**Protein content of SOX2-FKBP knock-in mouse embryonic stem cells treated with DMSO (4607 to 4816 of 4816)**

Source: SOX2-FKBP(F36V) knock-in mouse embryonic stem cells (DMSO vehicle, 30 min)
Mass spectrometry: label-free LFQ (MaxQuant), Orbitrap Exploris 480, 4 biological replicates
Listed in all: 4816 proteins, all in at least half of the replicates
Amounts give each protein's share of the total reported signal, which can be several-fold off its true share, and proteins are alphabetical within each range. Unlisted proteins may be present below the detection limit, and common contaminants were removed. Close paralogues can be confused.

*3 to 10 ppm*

| gene | accession |
| --- | --- |
| Abcg2 | Q7TMS5 |
| Abi2 | P62484 |
| Acbd6 | Q9D061 |
| Acot1/Acot6/Acot5/… | O55137 |
| Adgre5 | Q9Z0M6 |
| Ahcyl2 | Q68FL4 |
| Alkbh2 | Q6P6J4 |
| Alms1 | Q8K4E0 |
| Amd1/Amd2 | P0DMN7 |
| Angel2 | Q8K1C0 |
| Ankrd11 | E9Q4F7 |
| Anpep | P97449 |
| Ap4e1 | Q80V94 |
| Arxes2/Arxes1 | C0HK80 |
| Bach1 | P97302 |
| Becn1 | O88597 |
| Cacul1 | Q8R0X2 |
| Calcoco1 | Q8CGU1 |
| Cbr4 | Q91VT4 |
| Ccdc77 | Q9CZH8 |
| Cep72 | Q9D3R3 |
| Clcn3 | P51791 |
| Clgn | P52194 |
| Clspn | Q80YR7 |
| Cmtr2 | Q8BWQ4 |
| Cnep1r1 | Q3UJ81 |
| Cnot7 | Q60809 |
| Cox10 | Q8CFY5 |
| Cox20 | Q9D7J4 |
| Dalrd3 | Q6PJN8 |
| Dcun1d4 | Q8CCA0 |
| Deptor | Q570Y9 |
| Dhdh | Q9DBB8 |
| Dnajc15 | Q78YY6 |
| Dnajc25 | A2ALW5 |
| Dnph1 | Q80VJ3 |
| Dph1 | Q5NCQ5 |
| Dzip3 | Q7TPV2 |
| Eef1akmt4/Eef1akmt4-Ece2 | P0DPE0 |
| Eps15 | P42567 |
| Erlec1 | Q8VEH8 |
| Ezh1 | P70351 |
| Fam83d | Q9D7I8 |
| Fhod1 | Q6P9Q4 |
| Foxo3 | Q9WVH4 |
| Frs2 | Q8C180 |
| Gas2l3 | Q3UWW6 |
| Ggps1 | Q9WTN0 |
| Gmeb2 | P58929 |
| Gne | Q91WG8 |
| Gpkow | Q56A08 |
| Gse1 | Q3U3C9 |
| Gsn | P13020 |
| Gstm3 | P19639 |
| Gzf1 | Q4VBD9 |
| Hgh1 | Q8C3I8 |
| Homer3 | Q99JP6 |
| Hrob | Q32P12 |
| Hsdl2 | Q2TPA8 |
| Hsf2 | P38533 |
| Ildr1 | Q8CBR1 |
| Impdh1 | P50096 |
| Ing2 | Q9ESK4 |
| Inpp5d | Q9ES52 |
| Jund | P15066 |
| Kansl2 | Q8BQR4 |
| Kbtbd11 | Q8BNW9 |
| Kdm4b | Q91VY5 |
| Kif18b | Q6PFD6 |
| Kif1b | Q60575 |
| Klhl42 | Q8BFQ9 |
| Lcmt2 | Q8BYR1 |
| Lman2l | P59481 |
| Map2k6 | P70236 |
| Map4k5 | Q8BPM2 |
| Mcrip2 | Q9CQB2 |
| Med24 | Q99K74 |
| Med26 | Q7TN02 |
| Med31 | Q9CXU1 |
| Mef2d | Q63943 |
| Mettl18 | Q9CZ09 |
| Mex3c | Q05A36 |
| Mical3 | Q8CJ19 |
| Mif4gd | Q3UBZ5 |
| Mpg | Q04841 |
| Mrpl18 | Q9CQL5 |
| Msra | Q9D6Y7 |
| Mtmr14 | Q8VEL2 |
| Mtmr3 | Q8K296 |
| Mycbp2 | Q7TPH6 |
| Myh8 | P13542 |
| Mynn | Q99MD8 |
| Naf1 | Q3UMQ8 |
| Nagk | Q9QZ08 |
| Nars2 | Q8BGV0 |
| Nbr1 | P97432 |
| Ncoa2 | Q61026 |
| Nek3 | Q9R0A5 |
| Npc1 | O35604 |
| Npepl1 | Q6NSR8 |
| Nxn | P97346 |
| Nynrin | Q5DTZ0 |
| Otud5 | Q3U2S4 |
| Otulin | Q3UCV8 |
| P33monox | Q9DBN4 |
| Paat | Q9D2Q3 |
| Pacsin3 | Q99JB8 |
| Padi2 | Q08642 |
| Pank4 | Q80YV4 |
| Pard6b | Q9JK83 |
| Pars2 | Q8CFI5 |
| PcgF3 | Q8BTQ0 |
| Pcif1 | P59114 |
| Pclaf | Q9CQX4 |
| Pde4d | Q01063 |
| Pdlim7 | Q3TJD7 |
| Peak1 | Q69Z38 |
| Peg3 | Q3URU2 |
| Pik3c2a | Q61194 |
| Pms2 | P54279 |
| Polr3f | Q921X6 |
| Polr3h | Q9D2C6 |
| Pou2f3 | P31362 |
| Prodh | Q9WU79 |
| Ptov1 | Q91VU8 |
| Ptpmt1 | Q66GT5 |
| Ptprk | P35822 |
| Pyroxd1 | Q3TMV7 |
| Q8BGC1 | Q8BGC1 |
| Q9CQ90 | Q9CQ90 |
| R3hcc1 | Q8BSI6 |
| R3hdm4 | Q4VBF2 |
| Rabgef1 | Q9JM13 |
| Rad54l2 | Q99NG0 |
| Ralbp1 | Q62172 |
| Rap1gds1 | E9Q912 |
| Rbck1 | Q9WUB0 |
| Recql4 | Q75NR7 |
| Rhbdf2 | Q80WQ6 |
| Rilpl1 | Q9JJC6 |
| Ripk1 | Q60855 |
| Rlim | Q9WTV7 |
| Rnf4 | Q9QZS2 |
| Rsbn1 | Q80T69 |
| Rsrc1 | Q9DBU6 |
| Rxrb | P28704 |
| Sbf1 | Q6ZPE2 |
| Slc15a4 | Q91W98 |
| Slc19a2 | Q9EQN9 |
| Slc25a10 | Q9QZD8 |
| Slc25a12 | Q8BH59 |
| Slc30a5 | Q8R4H9 |
| Smad1 | P70340 |
| Smtn | Q921U8 |
| Snapin | Q9Z266 |
| Snx16 | Q8C080 |
| Spint2 | Q9WU03 |
| Spryd7 | Q3TFQ1 |
| Sqle | P52019 |
| Sulf2 | Q8CFG0 |
| Sumf1 | Q8R0F3 |
| Taok3 | Q8BYC6 |
| Tgm2 | P21981 |
| Tjp3 | Q9QXY1 |
| Tle5 | P63002 |
| Tm7sf2 | Q71KT5 |
| Tm7sf3 | Q9CRG1 |
| Tmem192 | Q9CXT7 |
| Tnfrsf10b | Q9QZM4 |
| Tnrc6a | Q3UHK8 |
| Top3a | O70157 |
| Trim41 | Q5NCC3 |
| Trp53inp1 | Q9QXE4 |
| Tsc1 | Q9EP53 |
| Txndc15 | Q6P6J9 |
| Ubac1 | Q8VDI7 |
| Usp1 | Q8BJQ2 |
| Vps39 | Q8R5L3 |
| Vrk2 | Q8BN21 |
| Wdr83 | Q9DAJ4 |
| Wnk3 | Q80XP9 |
| Xlr3a | Q60595 |
| Yipf3 | Q3UDR8 |
| Yipf6 | Q8BR70 |
| Zbtb17 | Q60821 |
| Zc3hav1l | Q8BFR1 |
| Zfand5 | O88878 |
| Zfyve1 | Q810J8 |
| Zic3/Zic5 | Q62521 |
| Znf263 | Q8CF60 |
| Znf574 | Q8BY46 |
| Znf787 | Q8BIF9 |
| Znhit2 | Q9QY66 |
| Zswim1 | Q9CWV7 |

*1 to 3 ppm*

| gene | accession |
| --- | --- |
| Adam9 | Q61072 |
| Aspm | Q8CJ27 |
| Bend3 | Q6PAL0 |
| Bicd2 | Q921C5 |
| Hykk | Q5U5V2 |
| Lrp1 | Q91ZX7 |
| Mplkip | Q9D011 |
| Pex6 | Q99LC9 |
| Plcd1 | Q8R3B1 |
| Scarb2 | O35114 |
| Stk31 | Q99MW1 |
| Tbc1d17 | Q8BYH7 |
| Tpm2 | P58774 |
| Utp14b | Q6EJB6 |
| Zfp36l1 | P23950 |
| Znf513 | Q6PD29 |